## APP Amyloid-beta precursor protein, Macaca fascicularis

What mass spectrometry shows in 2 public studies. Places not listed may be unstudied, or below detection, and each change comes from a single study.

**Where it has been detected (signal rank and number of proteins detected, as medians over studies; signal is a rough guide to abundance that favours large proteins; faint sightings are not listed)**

cerebral cortex	#840 of 5300 (1 study)
spinal cord	#1500 of 5200 (1 study)

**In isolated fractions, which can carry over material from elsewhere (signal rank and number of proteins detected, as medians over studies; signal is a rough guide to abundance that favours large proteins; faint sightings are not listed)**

cerebral cortex, synaptosomes	#730 of 7900 (1 study)